**Ribosomal RNA-processing protein 1 homolog (SPBC9B6.07), Schizosaccharomyces pombe**

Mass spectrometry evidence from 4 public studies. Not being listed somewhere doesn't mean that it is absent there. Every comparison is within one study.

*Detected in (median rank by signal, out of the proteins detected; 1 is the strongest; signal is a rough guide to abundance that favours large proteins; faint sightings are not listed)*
cultured cells [rank 1500 of 3000 (2 studies, 1200 to 1700)]

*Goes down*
Schizosaccharomyces pombe whole-cell lysates | phosphate-free medium for 4 h vs before starvation | 1.3-fold
Schizosaccharomyces pombe whole-cell lysates | phosphate-free medium for 8 h vs before starvation | 1.7-fold
Schizosaccharomyces pombe whole-cell lysates | phosphate-free medium for 12 h vs before starvation | 1.8-fold
Schizosaccharomyces pombe whole-cell lysates | phosphate-free medium for 24 h vs before starvation | 1.7-fold

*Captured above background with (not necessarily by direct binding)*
anti-GFP pull-downs from fission yeast cells | Hap2-GFP pull-down vs untagged control | quantified only in Hap2-GFP bait (n=3)